# C-1-tetrahydrofolate synthase, cytoplasmic (mthfd1b), Danio rerio [Q7ZVV5]

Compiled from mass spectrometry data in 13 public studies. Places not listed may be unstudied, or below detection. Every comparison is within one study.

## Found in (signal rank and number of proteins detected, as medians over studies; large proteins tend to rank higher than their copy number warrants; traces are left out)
gut [rank 40 of 480 (1 study)]
liver [rank 170 of 3000 (2 studies, 160 to 180)]
sperm [rank 230 of 4700 (1 study)]
embryo [rank 270 of 1000 (2 studies, 100 to 440)]
gastrointestinal tract [rank 400 of 1700 (1 study)]
atrium [rank 730 of 5300 (1 study)]
PAC2 cells [rank 880 of 6400 (1 study)]
larva [rank 720 of 3700 (2 studies, 630 to 820)]
ventricle [rank 850 of 5000 (1 study)]
testis [rank 500 of 1100 (1 study)]
endothelial cells [rank 970 of 2000 (1 study)]
larval trunk [rank 1800 of 5700 (1 study)]